Title: Chlorocebus sabaeus ITGA1, Integrin subunit alpha 1 [A0A0D9RVX2]

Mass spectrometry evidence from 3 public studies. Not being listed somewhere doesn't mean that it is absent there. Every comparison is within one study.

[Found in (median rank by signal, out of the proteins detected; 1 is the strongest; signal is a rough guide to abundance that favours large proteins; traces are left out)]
Vero E6 cells	rank 1900 of 5100 (2 studies, 1600 to 2100)
Vero E6 cells (Chlorocebus sabaeus with Severe acute respiratory syndrome coronavirus 2)	rank 2300 of 5200 (2 studies, 1700 to 3000)
COS-7 cells	rank 3900 of 7900 (1 study)